# APZ42_019724 (Serine/threonine-protein phosphatase) in Daphnia magna

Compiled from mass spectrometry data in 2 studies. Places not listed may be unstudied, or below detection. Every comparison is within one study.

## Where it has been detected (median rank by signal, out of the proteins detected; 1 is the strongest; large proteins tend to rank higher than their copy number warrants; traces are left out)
- whole organism — rank 500 of 2300 (1 study)
- whole body — rank 830 of 4400 (1 study)
- gut — rank 1200 of 5000 (1 study)